## tufA, Elongation factor Tu, apicoplast, Plasmodium falciparum

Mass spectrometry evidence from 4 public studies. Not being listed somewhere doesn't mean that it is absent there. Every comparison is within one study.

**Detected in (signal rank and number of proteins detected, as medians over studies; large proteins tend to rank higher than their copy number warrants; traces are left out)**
• ookinetes — no. 700 of 1400 (1 study)
• cultured cells — no. 1800 of 3800 (2 studies, 1700 to 1800)
• gametocytes — no. 1800 of 3300 (2 studies, 1500 to 2100)